Title: Zymomonas mobilis lysA (Diaminopimelate decarboxylase)

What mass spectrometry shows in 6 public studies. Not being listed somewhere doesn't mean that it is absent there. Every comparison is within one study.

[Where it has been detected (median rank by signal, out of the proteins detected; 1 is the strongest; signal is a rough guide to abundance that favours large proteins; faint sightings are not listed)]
• cultured cells; rank 340 of 1500 (6 studies, 280 to 560)

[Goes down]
• extracellular fraction (culture supernatant) of Zymomonas mobilis ZM4 expressing Caulobacter crescentus glycosyl hydrolase GH3; cellobiose-adapted growth vs glucose growth: 1.9x (n=3)
• extracellular fraction (culture supernatant) of Zymomonas mobilis ZM4 expressing Caulobacter crescentus glycosyl hydrolase GH3; sucrose-adapted growth vs glucose growth: 1.5x (n=3)